# TM9SF3, Transmembrane 9 superfamily member, Canis lupus

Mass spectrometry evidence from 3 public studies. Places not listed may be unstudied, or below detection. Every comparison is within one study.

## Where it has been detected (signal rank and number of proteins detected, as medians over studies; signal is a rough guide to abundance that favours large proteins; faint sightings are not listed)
- endothelial colony-forming cells | no. 1700 of 7200 (1 study)

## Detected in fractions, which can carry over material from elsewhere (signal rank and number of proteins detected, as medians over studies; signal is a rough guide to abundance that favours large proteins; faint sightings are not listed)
- cecum, mucus | no. 610 of 2700 (1 study)
- duodenum, mucus | no. 760 of 3300 (1 study)
- ileum, mucus | no. 820 of 3100 (1 study)
- jejunum, mucus | no. 930 of 3500 (1 study)
- proximal colon, mucus | no. 930 of 3200 (1 study)

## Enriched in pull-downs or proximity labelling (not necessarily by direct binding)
- anti-GFP pull-downs from MDCK-C7 cells expressing tagged human claudins or GFP; claudin 1 pull-down vs GFP alone: 2.5-fold (n=4)
- anti-GFP pull-downs from MDCK-C7 cells expressing tagged human claudins or GFP; claudin 10b pull-down vs GFP alone: 4.6-fold (n=4)
- anti-GFP pull-downs from MDCK-C7 cells expressing tagged human claudins or GFP; claudin 12 pull-down vs GFP alone: 5.8-fold (n=4)
- anti-GFP pull-downs from MDCK-C7 cells expressing tagged human claudins or GFP; claudin 15 pull-down vs GFP alone: 4-fold (n=4); this study has 3 more such comparisons